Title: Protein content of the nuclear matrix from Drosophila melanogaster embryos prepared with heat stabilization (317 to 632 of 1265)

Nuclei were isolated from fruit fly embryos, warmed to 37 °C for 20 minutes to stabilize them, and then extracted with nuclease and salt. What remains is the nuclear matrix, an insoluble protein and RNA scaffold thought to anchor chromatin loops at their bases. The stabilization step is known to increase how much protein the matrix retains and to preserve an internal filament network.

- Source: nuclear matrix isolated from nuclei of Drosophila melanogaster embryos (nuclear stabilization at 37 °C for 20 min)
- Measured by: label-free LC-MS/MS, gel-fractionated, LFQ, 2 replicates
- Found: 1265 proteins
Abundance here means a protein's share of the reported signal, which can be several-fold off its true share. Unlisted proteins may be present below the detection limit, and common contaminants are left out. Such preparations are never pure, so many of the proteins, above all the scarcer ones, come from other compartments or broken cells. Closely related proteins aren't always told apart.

rank,gene name,description,share (ppm),found in
317,Hmr,Hmr,470,2/2
318,SMC2,Structural maintenance of chromosomes protein,470,2/2
319,HP5,"Heterochromatin protein 5, isoform B",470,2/2
320,MED6,Mediator of RNA polymerase II transcription subunit 6,460,2/2
321,apt,Apontic,460,2/2
322,Rcd5,GH01794p,460,2/2
323,Su(var)2-HP2,"Su(Var)2-HP2, isoform A",460,2/2
324,Polr2H,"DNA-directed RNA polymerases I, II, and III subunit RPABC3",460,2/2
325,Polr2E,"DNA-directed RNA polymerases I, II, and III subunit RPABC1",460,2/2
326,chic,Profilin,450,2/2
327,nito,RNA-binding protein spenito,450,2/2
328,l(3)mbt,LD05287p,450,2/2
329,SuUR,Protein suppressor of underreplication,450,2/2
330,PCID2,PCI domain-containing protein 2 homolog,440,2/2
331,CG4788-RA,"CG4788, isoform A",440,2/2
332,Rap1,Ras-related protein Rap1,440,2/2
333,Pgk,Phosphoglycerate kinase,440,2/2
334,l(1)G0020,RNA cytidine acetyltransferase,440,2/2
335,east,"Enhanced adult sensory threshold, isoform G",440,2/2
336,row,RE01954p,440,2/2
337,CG8414,Polynucleotide 5'-hydroxyl-kinase NOL9,440,2/2
338,MED14,Mediator of RNA polymerase II transcription subunit 14,440,2/2
339,MBD-like,"Methyl-CpG binding domain protein-like, isoform B",440,2/2
340,Bin1,Histone deacetylase complex subunit SAP18,430,2/2
341,Fs(2)Ket,Importin subunit beta,430,2/2
342,IntS1,Integrator complex subunit 1,430,2/2
343,RpL10Ab,Large ribosomal subunit protein uL1,430,2/2
344,CG13096,Ribosomal L1 domain-containing protein CG13096,430,2/2
345,RpL24-like,Probable ribosome biogenesis protein RLP24,430,2/2
346,E2f2,Transcription factor E2F2,420,2/2
347,x16,Serine/arginine-rich splicing factor x16,420,2/2
348,Chc,Clathrin heavy chain,410,2/2
349,SmB,Small nuclear ribonucleoprotein-associated protein B,410,2/2
350,zf30C,LD23102p,410,2/2
351,Polr2D,DNA-directed RNA polymerase II subunit Rpb4,410,2/2
352,Ote,Otefin,400,2/2
353,Br140,Bromodomain-containing protein homolog,400,2/2
354,Nup54,Probable nucleoporin Nup54,400,2/2
355,Polr2I,DNA-directed RNA polymerase II subunit RPB9,390,2/2
356,pAbp,Polyadenylate-binding protein,390,2/2
357,Ccp84Ae,Ccp84Ae,390,2/2
358,alphaTub67C,Tubulin alpha-4 chain,390,2/2
359,RpS20,Small ribosomal subunit protein uS10,390,2/2
360,e(y)3,Supporter of activation of yellow protein,390,2/2
361,CG9281,"CG9281, isoform B",390,2/2
362,MRG15,NuA4 complex subunit EAF3 homolog,390,2/2
363,Srp54,LD29830p,380,2/2
364,glu,Structural maintenance of chromosomes protein,370,2/2
365,ssp,LD31163p,370,2/2
366,Nup58,Nuclear pore complex protein Nup58,370,2/2
367,HIPP1,"HP1 and insulator partner protein 1, isoform D",370,2/2
368,Rab7,Ras-related protein Rab7,370,2/2
369,SrpRbeta,Signal recognition particle receptor subunit beta,370,2/2
370,su(Hw),Zinc finger protein su(Hw),370,2/2
371,Gle1,mRNA export factor Gle1,370,2/2
372,Gcn5,histone acetyltransferase,370,2/2
373,Pglym78,Phosphoglycerate mutase,360,2/2
374,Dmel\CG7246,RE67794p,360,2/2
375,dik,Diskette,360,2/2
376,Dpck,Dephospho-CoA kinase,360,2/2
377,beta-Spec,Spectrin beta chain,350,2/2
378,ERp60,Protein disulfide-isomerase,350,2/2
379,CG2691,RRP12-like protein,350,2/2
380,MED7,Mediator of RNA polymerase II transcription subunit 7,350,2/2
381,ctrip,"Circadian trip, isoform L",340,2/2
382,fon,"Fondue, isoform A",340,2/2
383,Pgam5,"Serine/threonine-protein phosphatase Pgam5, mitochondrial",340,2/2
384,Nipped-B,Nipped-B protein,340,2/2
385,dre4,FACT complex subunit spt16,340,2/2
386,Pp2A-29B,Serine/threonine-protein phosphatase PP2A 65 kDa regulatory subunit,340,2/2
387,CG8677,"CG8677, isoform B",340,2/2
388,TER94,Transitional endoplasmic reticulum ATPase TER94,340,2/2
389,MED10,Mediator of RNA polymerase II transcription subunit 10,330,2/2
390,Eaf6,Chromatin modification-related protein MEAF6,330,2/2
391,SMC1,Structural maintenance of chromosomes protein,330,2/2
392,Lint-1,"L(3)mbt interacting protein 1, isoform A",330,2/2
393,CG30020,"Uncharacterized protein, isoform C",330,2/2
394,CG4951,Uncharacterized protein CG4951,330,2/2
395,smt3,Small ubiquitin-related modifier,330,2/2
396,Polr1C,DNA-directed RNA polymerases I and III subunit RPAC1,330,2/2
397,RpS19a,Small ribosomal subunit protein eS19A,330,1/2
398,Dmel\CG11970,BcDNA.LD23876,330,2/2
399,mod,DNA-binding protein modulo,320,2/2
400,Cap-D2,Condensin complex subunit 1,320,2/2
401,eEF1gamma,Elongation factor 1-gamma,320,2/2
402,MED19,Mediator of RNA polymerase II transcription subunit 19,320,2/2
403,i207,FI20216p1,320,2/2
404,SmD3,Small nuclear ribonucleoprotein Sm D3,320,2/2
405,osa,Trithorax group protein osa,320,2/2
406,SkpA,GEO01111p1,320,2/2
407,sqd,RNA-binding protein squid,320,2/2
408,Rab1,FI01544p,320,2/2
409,Stim,Stromal interaction molecule homolog,320,2/2
410,Asun,Protein asunder,320,2/2
411,RpL34a,Large ribosomal subunit protein eL34,320,1/2
412,tsr,Cofilin/actin-depolymerizing factor homolog,320,2/2
413,Kap-alpha3,Importin subunit alpha,320,2/2
414,Hmg-2,High mobility group protein 2,310,2/2
415,Noc1,Nucleolar complex protein 1,310,2/2
416,Rcd1,LD22513p,310,2/2
417,e(y)2,Enhancer of yellow 2 transcription factor,310,2/2
418,Srrm1,Serine/arginine repetitive matrix protein 1,310,2/2
419,Dd,"Dullard, isoform B",310,2/2
420,insv,Protein insensitive,310,2/2
421,MED23,Mediator of RNA polymerase II transcription subunit 23,310,2/2
422,lic,Licorne,310,2/2
423,Sps1,"Inactive selenide, water dikinase-like protein",300,2/2
424,CG8321,"CG8321, isoform A",300,2/2
425,RpS5a/RpS5b,Small ribosomal subunit protein uS7A,300,2/2
426,MED8,Mediator of RNA polymerase II transcription subunit 8,300,2/2
427,bip2,,300,2/2
428,RanGAP,Ran GTPase-activating protein,300,2/2
429,meso18E,LD26007p,290,2/2
430,Tdp1,Tyrosyl-DNA phosphodiesterase 1,290,2/2
431,bdwf,Regulatory protein zeste,290,2/2
432,mof,Histone acetyltransferase MOF,290,2/2
433,Dmel\CG18004,AT13868p,290,2/2
434,Rab5,Ras-related protein Rab5,290,2/2
435,Droj2,"DnaJ-like-2, isoform A",290,2/2
436,Brms1,BRMS1 ortholog,290,2/2
437,Orc5,Origin recognition complex subunit 5,290,2/2
438,Hrb27C,Heterogeneous nuclear ribonucleoprotein 27C,280,2/2
439,Dmel\CG3071,U3 small nucleolar RNA-associated protein 15 homolog,280,2/2
440,Taf2,Transcription initiation factor TFIID subunit 2,280,2/2
441,lin-52,"Lin-52, isoform A",280,2/2
442,mts,Serine/threonine-protein phosphatase PP2A,280,2/2
443,CG14095,Uncharacterized protein,270,2/2
444,CG33695,"Uncharacterized protein, isoform E",270,2/2
445,Pnn,"Pinin, isoform A",270,2/2
446,nsl1,"Non-specific lethal 1, isoform F",270,2/2
447,Cpr64Ab,Cuticular protein 64Ab,260,1/2
448,MED18,Mediator of RNA polymerase II transcription subunit 18,260,2/2
449,l(2)05714,LD03394p,260,2/2
450,Sf3b3,Splicing factor 3B subunit 3,260,2/2
451,hng1,CG9437 protein,260,2/2
452,ash2,Set1/Ash2 histone methyltransferase complex subunit ASH2,260,2/2
453,IntS11,Integrator complex subunit 11,260,2/2
454,Dmel\CG9799,LD47749p,260,2/2
455,IntS9,Integrator complex subunit 9,260,2/2
456,enok,Histone acetyltransferase,260,2/2
457,Orc1,Origin recognition complex subunit 1,250,2/2
458,l(3)neo38,LP14345p,250,1/2
459,pfk,"Uncharacterized protein, isoform B",250,2/2
460,Atac3,"Ada2a-containing complex component 3, isoform B",250,2/2
461,CG15514,"Uncharacterized protein, isoform B",250,2/2
462,rdx,Protein roadkill,250,2/2
463,Wdr82,WD repeat-containing protein 82,240,2/2
464,Gapdh1,Glyceraldehyde-3-phosphate dehydrogenase 1,240,2/2
465,D19B,D19B,240,2/2
466,Tudor-SN,Staphylococcal nuclease domain-containing protein 1,240,2/2
467,pths,ATP-dependent RNA helicase DDX47,240,2/2
468,Rpt2,26S proteasome regulatory subunit 4,240,2/2
469,Nab2,Zinc finger CCCH domain-containing protein 14,240,2/2
470,CG5174-RA,"CG5174, isoform J",240,2/2
471,Rrp5,rRNA biogenesis protein RRP5,240,2/2
472,mrt,"Martik, isoform A",240,2/2
473,Caper,"Caper, isoform A",230,2/2
474,Ada2b,Transcriptional adapter 2b,230,2/2
475,idc,Identity crisis,230,2/2
476,Tmem214,AT01533p,230,2/2
477,RpS28b,Small ribosomal subunit protein eS28,230,2/2
478,Pdi,Protein disulfide-isomerase,230,2/2
479,vtd,FI11703p,230,2/2
480,omd,Integrator complex subunit 5,230,2/2
481,RpI1,DNA-directed RNA polymerase I subunit RPA1,230,2/2
482,zip,"Myosin heavy chain, non-muscle",230,2/2
483,ocm,"Over compensating males, isoform A",230,2/2
484,CG1575,"CG1575, isoform A",220,2/2
485,barr,Condensin complex subunit 2,220,2/2
486,nonA,Protein no-on-transient A,220,2/2
487,fs(1)h,Homeotic protein female sterile,220,2/2
488,CG9915,"CG9915, isoform B",220,2/2
489,Ip259,Ribosome biogenesis protein NSA2 homolog,220,2/2
490,abs,ATP-dependent RNA helicase abstrakt,220,2/2
491,Mes2,"Mesoderm-expressed 2, isoform B",220,2/2
492,EG:100G10.6,"CG2662, isoform A",220,2/2
493,Tfb1,General transcription factor IIH subunit 1,220,2/2
494,Hou,Houki,220,2/2
495,defl,Integrator complex subunit 7,210,2/2
496,Set1,Histone-lysine N-methyltransferase SETD1,210,2/2
497,esc,Polycomb protein esc,210,2/2
498,BcDNA:LD02427,Myb/SANT-like DNA-binding domain-containing protein,210,2/2
499,MED15,Mediator of RNA polymerase II transcription subunit 15,210,2/2
500,Dmel\CG18259,FI13061p,210,2/2
501,Mcm7,DNA replication licensing factor Mcm7,210,2/2
502,IntS2,Integrator complex subunit 2,210,2/2
503,Cdk2,Cyclin-dependent kinase 2,210,2/2
504,Ubx,Homeotic protein ultrabithorax,210,2/2
505,dod,Putative peptidyl-prolyl cis-trans isomerase dodo,210,2/2
506,Sfmbt,Polycomb protein Sfmbt,210,2/2
507,CG1677-RA,"CG1677, isoform D",210,2/2
508,ath,ATP-dependent RNA helicase DHX33,210,2/2
509,U3-55K,LD17611p,210,2/2
510,Rpt5,26S proteasome regulatory complex subunit p50,210,2/2
511,ball,Nucleosomal histone kinase 1,210,2/2
512,Sry-delta,Serendipity locus protein delta,210,2/2
513,IntS4,Integrator complex subunit 4,200,2/2
514,CG7971,"CG7971, isoform A",200,2/2
515,Reep1,Receptor expression-enhancing protein,200,2/2
516,Dp,Transcription factor Dp,200,2/2
517,Taf8,Transcription initiation factor TFIID subunit 8,200,2/2
518,Sxl,Protein sex-lethal,200,2/2
519,TwdlF,LD19715p,200,2/2
520,SERCA,Calcium-transporting ATPase sarcoplasmic/endoplasmic reticulum type,200,2/2
521,HP1b,FI06908p,200,2/2
522,CG14438,"Small ovary, isoform A",200,2/2
523,PNKP,FI07206p,200,2/2
524,Xpc,DNA repair protein complementing XP-C cells homolog,200,2/2
525,RhoGDI,Rho GDP-dissociation inhibitor 3,200,1/2
526,Sym,Symplekin,200,2/2
527,pps,"Protein partner of snf, isoform A",200,2/2
528,CG4266,"CG4266, isoform B",190,2/2
529,bl,"Heterogeneous nuclear ribonucleoprotein K, isoform E",190,2/2
530,woc,"Without children, isoform D",190,2/2
531,MED4,Mediator of RNA polymerase II transcription subunit 4,190,2/2
532,mip120,Protein lin-54 homolog,190,2/2
533,Cap-G,"Chromosome associated protein G, isoform G",190,2/2
534,Myo10A,"Myosin 10A, isoform C",190,2/2
535,D19A,D19A,190,2/2
536,U2af38,Splicing factor U2af 38 kDa subunit,190,2/2
537,ATPsynbeta,"ATP synthase subunit beta, mitochondrial",190,2/2
538,Noc2,Nucleolar complex protein 2,190,2/2
539,Dmel\CG17385,IP01247p,190,2/2
540,Anp32a,Acidic leucine-rich nuclear phosphoprotein 32 family member A,190,2/2
541,Orc2,Origin recognition complex subunit 2,190,2/2
542,Ino80,Chromatin-remodeling ATPase INO80,190,2/2
543,PF1,PHD finger protein 12,190,2/2
544,Polr1B,DNA-directed RNA polymerase I subunit RPA2,180,2/2
545,SmD1,Probable small nuclear ribonucleoprotein Sm D1,180,2/2
546,CG18789,Nucleoporin NUP42,180,2/2
547,CCT2,T-complex protein 1 subunit beta,180,2/2
548,Bre1,E3 ubiquitin-protein ligase Bre1,180,2/2
549,MED1,Mediator of RNA polymerase II transcription subunit 1,180,2/2
550,anon-WO0140519.52,LD28380p,180,2/2
551,AP-2alpha,AP-2 complex subunit alpha,180,2/2
552,Pep,Zinc finger protein on ecdysone puffs,170,2/2
553,SA1,LD34181p,170,2/2
554,Taf5,Transcription initiation factor TFIID subunit 5,170,2/2
555,Cdc6,Cell division control protein,170,2/2
556,IntS6,Integrator complex subunit 6,170,2/2
557,Tfb4,General transcription factor IIH subunit 3,170,2/2
558,uif,"Uninflatable, isoform B",170,2/2
559,Cp190,Centrosome-associated zinc finger protein Cp190,170,2/2
560,Taf4,Transcription initiation factor TFIID subunit 4,170,2/2
561,Prp3,"Precursor RNA processing 3, isoform A",170,2/2
562,mey,"Morpheyus, isoform A",170,2/2
563,Cpsf73,Cleavage and polyadenylation specificity factor 73,170,2/2
564,Neos,"Neosin, isoform A",160,2/2
565,MED24,Mediator of RNA polymerase II transcription subunit 24,160,2/2
566,wap,DDB1- and CUL4-associated factor 7,160,2/2
567,Atu,Another transcription unit protein,160,2/2
568,dpa,DNA replication licensing factor MCM4,160,2/2
569,abd-A,Homeobox protein abdominal-A,160,2/2
570,CG5199-RA,"CG5199, isoform A",160,2/2
571,CG9018,"CG9018, isoform A",160,2/2
572,Taf1,Transcription initiation factor TFIID subunit 1,160,2/2
573,crn,Protein crooked neck,160,2/2
574,CG13923-RA,"Uncharacterized protein, isoform C",160,2/2
575,Odj,LD33778p,160,2/2
576,TAF1B,TATA box-binding protein-associated factor RNA polymerase I subunit B,160,2/2
577,Parp,Poly [ADP-ribose] polymerase,160,2/2
578,dHspB8,LD37169p,160,2/2
579,Gp93,Glycoprotein 93,160,2/2
580,Chd3,Chromodomain-helicase-DNA-binding protein 3,150,2/2
581,msps,Protein mini spindles,150,2/2
582,oc,Homeotic protein ocelliless,150,2/2
583,Uch,Ubiquitin carboxyl-terminal hydrolase,150,2/2
584,CCT4,T-complex protein 1 subunit delta,150,2/2
585,Taf7,Transcription initiation factor TFIID subunit 7,150,2/2
586,Zmynd8,MYND-type zinc finger-containing chromatin reader Zmynd8,150,2/2
587,Spt3,SAGA complex subunit Spt3,150,2/2
588,ncd,Protein claret segregational,150,2/2
589,825-Oak,825-Oak,150,2/2
590,elg1,Enhanced level of genomic instability 1,150,2/2
591,neo,GH22837p,150,2/2
592,Alh,"Alhambra, isoform L",150,2/2
593,l(1)G0004,RNA-binding protein pno1,150,2/2
594,Rpt4,Regulatory particle triple-A ATPase 4,150,2/2
595,CDC40,Pre-mRNA-processing factor 17,140,2/2
596,CG7483,Eukaryotic initiation factor 4A-III,140,2/2
597,BRWD3,BRWD3,140,2/2
598,Adh,Alcohol dehydrogenase,140,2/2
599,eIF3e,Eukaryotic translation initiation factor 3 subunit E,140,2/2
600,Dmel\CG11920,FI08810p,140,2/2
601,CstF-64,Cleavage stimulation factor 64 kilodalton subunit,140,2/2
602,prg,Zinc finger protein piragua,140,2/2
603,MED16,Mediator of RNA polymerase II transcription subunit 16,140,2/2
604,Ada1-2/Ada1-1,Transcriptional adapter 1-2,140,2/2
605,Dmel\CG3548,Regulatory protein zeste,140,2/2
606,Dak1,UMP-CMP kinase,140,2/2
607,blw,"ATP synthase subunit alpha, mitochondrial",130,2/2
608,Taf11,Transcription initiation factor TFIID subunit 11,130,2/2
609,shg,DE-cadherin,130,2/2
610,tou,"Toutatis, isoform A",130,2/2
611,CCT3,T-complex protein 1 subunit gamma,130,2/2
612,BCL7-like,BCL7-like,130,1/2
613,Dmel\CG2063,LP07727p,130,2/2
614,EMSY,BRCA2-interacting transcriptional repressor EMSY,130,2/2
615,Polr1G,GM15303p,130,2/2
616,CTCF,CTCF,130,2/2
617,CSN3,COP9 signalosome complex subunit 3,130,2/2
618,eIF2alpha,Eukaryotic translation initiation factor 2 subunit 1,130,2/2
619,nrm,Nurim homolog,130,1/2
620,mrn,Marionette,130,2/2
621,CSN7,COP9 signalosome complex subunit 7,130,1/2
622,fax,Failed axon connections,130,2/2
623,Flacc,Fl(2)d-associated complex component,130,2/2
624,tum,Rac GTPase-activating protein 1,130,2/2
625,me31B,ATP-dependent RNA helicase me31b,130,2/2
626,Set2,Histone-lysine N-methyltransferase Set2,130,2/2
627,Dmel\CG15439,LD43150p,130,2/2
628,salsa,RNA helicase aquarius,130,2/2
629,trr,Histone-lysine N-methyltransferase trr,130,2/2
630,Cdc5,"Cell division cycle 5 ortholog, isoform A",130,2/2
631,tsu,RNA-binding protein 8A,130,2/2
632,Cse1,Exportin-2,130,2/2